## ZNF432, Zinc finger protein 432, Homo sapiens

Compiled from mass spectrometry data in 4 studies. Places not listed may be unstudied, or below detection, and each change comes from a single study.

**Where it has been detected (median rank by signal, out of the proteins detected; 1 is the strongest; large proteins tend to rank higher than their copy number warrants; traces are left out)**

  low-grade serous ovarian carcinoma cell lines [rank 3400 of 5500 (1 study)]
  MIA PaCa-2 cells [rank 4300 of 8600 (1 study)]
  SW1463 cells [rank 4800 of 8600 (1 study)]

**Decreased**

  induced hepatocytes differentiated from human iPSCs in culture vs human induced pluripotent stem cells | induced hepatocytes vs iPSCs, both control | 2x (n=5)

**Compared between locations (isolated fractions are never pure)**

  Homo sapiens CD4+ T cells | nucleus vs cytosol, resting cells | 5.6x higher (n=3)
  Homo sapiens CD4+ T cells | membrane/organelle fraction vs cytosol, resting cells | 4.6x higher (n=3)